== Proteins in the liver of wild-type mice fed a high-fat, high-fructose, high-cholesterol diet (1 to 259 of 5715) ==

Livers were taken from adult wild-type mice kept for four weeks on a diet rich in fat, fructose and cholesterol, which is used to induce fatty liver disease. Whole tissue was homogenized and its proteins were measured by label-free data-independent mass spectrometry.

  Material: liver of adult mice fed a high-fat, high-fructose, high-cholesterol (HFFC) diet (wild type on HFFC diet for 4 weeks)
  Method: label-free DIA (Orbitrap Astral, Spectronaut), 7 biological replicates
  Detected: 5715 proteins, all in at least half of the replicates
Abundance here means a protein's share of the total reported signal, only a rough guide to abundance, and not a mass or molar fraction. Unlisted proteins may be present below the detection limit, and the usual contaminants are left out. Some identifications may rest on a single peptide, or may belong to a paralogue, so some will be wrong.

{"Gene": "Fabp1", "Amount (ppm)": 39000}
{"Gene": "Hbb-bs", "Amount (ppm)": 27000}
{"Gene": "Hba", "Amount (ppm)": 23000}
{"Gene": "Aldob", "Amount (ppm)": 16000}
{"Gene": "Cps1", "Amount (ppm)": 16000}
{"Gene": "Ca3", "Amount (ppm)": 13000}
{"Gene": "Hmgcs2", "Amount (ppm)": 9200}
{"Gene": "Ass1", "Amount (ppm)": 9000}
{"Gene": "Ldha", "Amount (ppm)": 7500}
{"Gene": "Bhmt", "Amount (ppm)": 7500}
{"Gene": "Atp5f1a", "Amount (ppm)": 7200}
{"Gene": "Sod1", "Amount (ppm)": 6900}
{"Gene": "Adh1", "Amount (ppm)": 6700}
{"Gene": "Scp2", "Amount (ppm)": 6500}
{"Gene": "Alb", "Amount (ppm)": 6500}
{"Gene": "Cat", "Amount (ppm)": 6200}
{"Gene": "Sord", "Amount (ppm)": 6200}
{"Gene": "Atp5f1b", "Amount (ppm)": 5900}
{"Gene": "Rgn", "Amount (ppm)": 5800}
{"Gene": "Glud1", "Amount (ppm)": 5600}
{"Gene": "Fbp1", "Amount (ppm)": 5600}
{"Gene": "Arg1", "Amount (ppm)": 5400}
{"Gene": "Cyb5a", "Amount (ppm)": 5300}
{"Gene": "Fah", "Amount (ppm)": 5200}
{"Gene": "Gsta3", "Amount (ppm)": 5000}
{"Gene": "Prdx1", "Amount (ppm)": 4900}
{"Gene": "Etfb", "Amount (ppm)": 4900}
{"Gene": "Acaa2", "Amount (ppm)": 4800}
{"Gene": "Uox", "Amount (ppm)": 4300}
{"Gene": "Prdx6", "Amount (ppm)": 4300}
{"Gene": "Hpd", "Amount (ppm)": 4200}
{"Gene": "Otc", "Amount (ppm)": 4100}
{"Gene": "Mdh1", "Amount (ppm)": 4100}
{"Gene": "Aldh2", "Amount (ppm)": 4100}
{"Gene": "Aldh1l1", "Amount (ppm)": 4000}
{"Gene": "Hbb-b2", "Amount (ppm)": 3700}
{"Gene": "H4c1", "Amount (ppm)": 3700}
{"Gene": "H2ac4/H2ac6/H2ac7/…", "Amount (ppm)": 3600}
{"Gene": "Got2", "Amount (ppm)": 3400}
{"Gene": "Inmt", "Amount (ppm)": 3400}
{"Gene": "P4hb", "Amount (ppm)": 3300}
{"Gene": "Hspa5", "Amount (ppm)": 3300}
{"Gene": "Krt8", "Amount (ppm)": 3300}
{"Gene": "Krt18", "Amount (ppm)": 3300}
{"Gene": "Ahcy", "Amount (ppm)": 3300}
{"Gene": "Rida", "Amount (ppm)": 3300}
{"Gene": "Aldh1a1", "Amount (ppm)": 3200}
{"Gene": "Ppia", "Amount (ppm)": 3200}
{"Gene": "Aldh6a1", "Amount (ppm)": 3100}
{"Gene": "Eno1", "Amount (ppm)": 3100}
{"Gene": "Glul", "Amount (ppm)": 2900}
{"Gene": "Apoa1", "Amount (ppm)": 2900}
{"Gene": "Tkfc", "Amount (ppm)": 2900}
{"Gene": "Pgk1", "Amount (ppm)": 2900}
{"Gene": "Gpx1", "Amount (ppm)": 2800}
{"Gene": "Gstm1", "Amount (ppm)": 2700}
{"Gene": "Idh1", "Amount (ppm)": 2700}
{"Gene": "Etfa", "Amount (ppm)": 2600}
{"Gene": "Hspd1", "Amount (ppm)": 2600}
{"Gene": "Gstz1", "Amount (ppm)": 2600}
{"Gene": "Ces3a", "Amount (ppm)": 2500}
{"Gene": "Hsp90ab1", "Amount (ppm)": 2500}
{"Gene": "Decr1", "Amount (ppm)": 2500}
{"Gene": "Pc", "Amount (ppm)": 2400}
{"Gene": "Acox1", "Amount (ppm)": 2400}
{"Gene": "Ces1d", "Amount (ppm)": 2300}
{"Gene": "Prdx5", "Amount (ppm)": 2300}
{"Gene": "Eef1a1", "Amount (ppm)": 2200}
{"Gene": "Asl", "Amount (ppm)": 2200}
{"Gene": "Txn", "Amount (ppm)": 2200}
{"Gene": "Calr", "Amount (ppm)": 2200}
{"Gene": "Ephx2", "Amount (ppm)": 2200}
{"Gene": "Acsl1", "Amount (ppm)": 2100}
{"Gene": "Mdh2", "Amount (ppm)": 2000}
{"Gene": "Acat1", "Amount (ppm)": 2000}
{"Gene": "Pdia3", "Amount (ppm)": 2000}
{"Gene": "Phb1", "Amount (ppm)": 2000}
{"Gene": "Acat3", "Amount (ppm)": 2000}
{"Gene": "Mat1a", "Amount (ppm)": 2000}
{"Gene": "Grhpr", "Amount (ppm)": 2000}
{"Gene": "Mppe1", "Amount (ppm)": 1900}
{"Gene": "Hadh", "Amount (ppm)": 1900}
{"Gene": "Actbl2", "Amount (ppm)": 1900}
{"Gene": "Hsp90b1", "Amount (ppm)": 1800}
{"Gene": "Hadhb", "Amount (ppm)": 1800}
{"Gene": "Sardh", "Amount (ppm)": 1800}
{"Gene": "Hspa8", "Amount (ppm)": 1700}
{"Gene": "Ddt", "Amount (ppm)": 1700}
{"Gene": "Aco2", "Amount (ppm)": 1600}
{"Gene": "Fmo5", "Amount (ppm)": 1600}
{"Gene": "Comt", "Amount (ppm)": 1600}
{"Gene": "Pah", "Amount (ppm)": 1600}
{"Gene": "Cox4i1", "Amount (ppm)": 1600}
{"Gene": "Rps25", "Amount (ppm)": 1600}
{"Gene": "Acsm1", "Amount (ppm)": 1600}
{"Gene": "Haao", "Amount (ppm)": 1500}
{"Gene": "Ndufa4", "Amount (ppm)": 1500}
{"Gene": "Tpi1", "Amount (ppm)": 1500}
{"Gene": "Ftcd", "Amount (ppm)": 1500}
{"Gene": "Dmgdh", "Amount (ppm)": 1500}
{"Gene": "Akr1c6", "Amount (ppm)": 1500}
{"Gene": "Atp5f1c", "Amount (ppm)": 1500}
{"Gene": "Slc25a5", "Amount (ppm)": 1500}
{"Gene": "Abhd14b", "Amount (ppm)": 1500}
{"Gene": "Pgrmc1", "Amount (ppm)": 1400}
{"Gene": "Uqcrfs1", "Amount (ppm)": 1400}
{"Gene": "Etfdh", "Amount (ppm)": 1400}
{"Gene": "Ehhadh", "Amount (ppm)": 1400}
{"Gene": "Tst", "Amount (ppm)": 1400}
{"Gene": "Vcp", "Amount (ppm)": 1400}
{"Gene": "Atp5pf", "Amount (ppm)": 1400}
{"Gene": "Gpd1", "Amount (ppm)": 1400}
{"Gene": "Nme2", "Amount (ppm)": 1400}
{"Gene": "Rdh7", "Amount (ppm)": 1300}
{"Gene": "Ndrg2", "Amount (ppm)": 1300}
{"Gene": "Reep6", "Amount (ppm)": 1300}
{"Gene": "Hadha", "Amount (ppm)": 1300}
{"Gene": "Mttp", "Amount (ppm)": 1300}
{"Gene": "Atp5po", "Amount (ppm)": 1300}
{"Gene": "Aldh4a1", "Amount (ppm)": 1300}
{"Gene": "Hsd17b10", "Amount (ppm)": 1300}
{"Gene": "Hsd17b4", "Amount (ppm)": 1300}
{"Gene": "Ak2", "Amount (ppm)": 1300}
{"Gene": "Aldh9a1", "Amount (ppm)": 1300}
{"Gene": "Ugt2b1", "Amount (ppm)": 1300}
{"Gene": "Rplp2", "Amount (ppm)": 1300}
{"Gene": "Atp5mf", "Amount (ppm)": 1300}
{"Gene": "Fasn", "Amount (ppm)": 1200}
{"Gene": "Glo1", "Amount (ppm)": 1200}
{"Gene": "Ppa1", "Amount (ppm)": 1200}
{"Gene": "Atp5pd", "Amount (ppm)": 1200}
{"Gene": "Hibadh", "Amount (ppm)": 1200}
{"Gene": "Pygl", "Amount (ppm)": 1200}
{"Gene": "Acaa1a", "Amount (ppm)": 1200}
{"Gene": "Aldh8a1", "Amount (ppm)": 1200}
{"Gene": "Got1", "Amount (ppm)": 1200}
{"Gene": "Slc25a4", "Amount (ppm)": 1200}
{"Gene": "Pdia6", "Amount (ppm)": 1200}
{"Gene": "Qdpr", "Amount (ppm)": 1200}
{"Gene": "Phb2", "Amount (ppm)": 1200}
{"Gene": "Hnrnpa2b1", "Amount (ppm)": 1200}
{"Gene": "Acsf2", "Amount (ppm)": 1200}
{"Gene": "Fh", "Amount (ppm)": 1200}
{"Gene": "Acadm", "Amount (ppm)": 1200}
{"Gene": "Ivd", "Amount (ppm)": 1200}
{"Gene": "Suclg2", "Amount (ppm)": 1200}
{"Gene": "Mthfd1", "Amount (ppm)": 1200}
{"Gene": "Cth", "Amount (ppm)": 1200}
{"Gene": "Adk", "Amount (ppm)": 1200}
{"Gene": "Akr1a1", "Amount (ppm)": 1100}
{"Gene": "Ak3", "Amount (ppm)": 1100}
{"Gene": "Acaa1b", "Amount (ppm)": 1100}
{"Gene": "Cyp2e1", "Amount (ppm)": 1100}
{"Gene": "Psap", "Amount (ppm)": 1100}
{"Gene": "Gpt", "Amount (ppm)": 1100}
{"Gene": "Acads", "Amount (ppm)": 1100}
{"Gene": "Uroc1", "Amount (ppm)": 1100}
{"Gene": "Hgd", "Amount (ppm)": 1100}
{"Gene": "Mtco2", "Amount (ppm)": 1100}
{"Gene": "Hspa9", "Amount (ppm)": 1100}
{"Gene": "Slc25a13", "Amount (ppm)": 1000}
{"Gene": "Nipsnap1", "Amount (ppm)": 1000}
{"Gene": "Rpsa", "Amount (ppm)": 1000}
{"Gene": "Nudt7", "Amount (ppm)": 1000}
{"Gene": "Cycs", "Amount (ppm)": 1000}
{"Gene": "Eci1", "Amount (ppm)": 1000}
{"Gene": "Acadl", "Amount (ppm)": 1000}
{"Gene": "Atp5f1d", "Amount (ppm)": 1000}
{"Gene": "Gnmt", "Amount (ppm)": 1000}
{"Gene": "Pklr", "Amount (ppm)": 1000}
{"Gene": "Apoa2", "Amount (ppm)": 1000}
{"Gene": "Slc25a3", "Amount (ppm)": 990}
{"Gene": "Ephx1", "Amount (ppm)": 990}
{"Gene": "Pdia4", "Amount (ppm)": 980}
{"Gene": "Esd", "Amount (ppm)": 980}
{"Gene": "Agxt2", "Amount (ppm)": 970}
{"Gene": "Eef2", "Amount (ppm)": 970}
{"Gene": "Cyp2f2", "Amount (ppm)": 970}
{"Gene": "Lrrc59", "Amount (ppm)": 970}
{"Gene": "Sod2", "Amount (ppm)": 970}
{"Gene": "Gcdh", "Amount (ppm)": 960}
{"Gene": "Rpl6", "Amount (ppm)": 960}
{"Gene": "Trap1", "Amount (ppm)": 950}
{"Gene": "Cyb5r3", "Amount (ppm)": 950}
{"Gene": "Acadvl", "Amount (ppm)": 940}
{"Gene": "Tubb4b", "Amount (ppm)": 940}
{"Gene": "Tuba4a", "Amount (ppm)": 940}
{"Gene": "Rps19", "Amount (ppm)": 940}
{"Gene": "Pfn1", "Amount (ppm)": 940}
{"Gene": "Fau", "Amount (ppm)": 930}
{"Gene": "Cox7a2", "Amount (ppm)": 920}
{"Gene": "Khk", "Amount (ppm)": 900}
{"Gene": "Cyp27a1", "Amount (ppm)": 900}
{"Gene": "Aass", "Amount (ppm)": 900}
{"Gene": "Rpl27a", "Amount (ppm)": 890}
{"Gene": "Ugdh", "Amount (ppm)": 890}
{"Gene": "Ptms", "Amount (ppm)": 890}
{"Gene": "Cyp2c29", "Amount (ppm)": 880}
{"Gene": "Ftl1", "Amount (ppm)": 880}
{"Gene": "Pgm1", "Amount (ppm)": 870}
{"Gene": "Sdhb", "Amount (ppm)": 860}
{"Gene": "Ces1f", "Amount (ppm)": 860}
{"Gene": "Rpl27", "Amount (ppm)": 860}
{"Gene": "Sucla2", "Amount (ppm)": 860}
{"Gene": "Pcbd1", "Amount (ppm)": 850}
{"Gene": "Atp5pb", "Amount (ppm)": 840}
{"Gene": "Cryz", "Amount (ppm)": 840}
{"Gene": "Serpina3k", "Amount (ppm)": 840}
{"Gene": "Apoe", "Amount (ppm)": 840}
{"Gene": "Ugt2a3", "Amount (ppm)": 840}
{"Gene": "Mettl26", "Amount (ppm)": 840}
{"Gene": "Nherf1", "Amount (ppm)": 830}
{"Gene": "Rps3", "Amount (ppm)": 830}
{"Gene": "Hoga1", "Amount (ppm)": 830}
{"Gene": "Kynu", "Amount (ppm)": 820}
{"Gene": "Ugp2", "Amount (ppm)": 810}
{"Gene": "Calm1/Calm2/Calm3", "Amount (ppm)": 810}
{"Gene": "Prdx3", "Amount (ppm)": 810}
{"Gene": "Cox5a", "Amount (ppm)": 810}
{"Gene": "Msra", "Amount (ppm)": 800}
{"Gene": "Rps14", "Amount (ppm)": 800}
{"Gene": "Eef1g", "Amount (ppm)": 790}
{"Gene": "Pzp", "Amount (ppm)": 790}
{"Gene": "Ywhaz", "Amount (ppm)": 790}
{"Gene": "Anxa5", "Amount (ppm)": 780}
{"Gene": "Dpys", "Amount (ppm)": 780}
{"Gene": "Rps28", "Amount (ppm)": 780}
{"Gene": "Ndufs1", "Amount (ppm)": 770}
{"Gene": "Rps2", "Amount (ppm)": 770}
{"Gene": "Ldhd", "Amount (ppm)": 770}
{"Gene": "Cyp2d26", "Amount (ppm)": 770}
{"Gene": "Aox3", "Amount (ppm)": 760}
{"Gene": "Sult2a8", "Amount (ppm)": 760}
{"Gene": "Ttc36", "Amount (ppm)": 750}
{"Gene": "Lap3", "Amount (ppm)": 750}
{"Gene": "Tf", "Amount (ppm)": 750}
{"Gene": "Ywhae", "Amount (ppm)": 740}
{"Gene": "Rps12", "Amount (ppm)": 740}
{"Gene": "Gpi", "Amount (ppm)": 740}
{"Gene": "Hspe1", "Amount (ppm)": 730}
{"Gene": "Hint1", "Amount (ppm)": 730}
{"Gene": "Rps20", "Amount (ppm)": 730}
{"Gene": "Slc27a2", "Amount (ppm)": 730}
{"Gene": "Hmgcl", "Amount (ppm)": 720}
{"Gene": "Sdha", "Amount (ppm)": 720}
{"Gene": "Oat", "Amount (ppm)": 720}
{"Gene": "Hpx", "Amount (ppm)": 710}
{"Gene": "Uqcrc1", "Amount (ppm)": 710}
{"Gene": "Maob", "Amount (ppm)": 710}
{"Gene": "Mif", "Amount (ppm)": 710}
{"Gene": "Hnrnpk", "Amount (ppm)": 710}
{"Gene": "Rpl12", "Amount (ppm)": 710}
{"Gene": "Suclg1", "Amount (ppm)": 710}
{"Gene": "Ces3b", "Amount (ppm)": 700}
{"Gene": "Akr1c14", "Amount (ppm)": 700}
{"Gene": "Aldh3a2", "Amount (ppm)": 700}
{"Gene": "Ttr", "Amount (ppm)": 690}
{"Gene": "Cox6c", "Amount (ppm)": 690}
{"Gene": "Tufm", "Amount (ppm)": 690}

Near the top are hepatocyte proteins such as liver fatty acid-binding protein, fructose-bisphosphate aldolase B and the urea-cycle enzymes carbamoyl-phosphate synthase 1, argininosuccinate synthase, ornithine transcarbamylase and arginase-1. Haemoglobin chains rank high because the liver holds a lot of blood. Keratins 8 and 18 are the normal intermediate filaments of hepatocytes.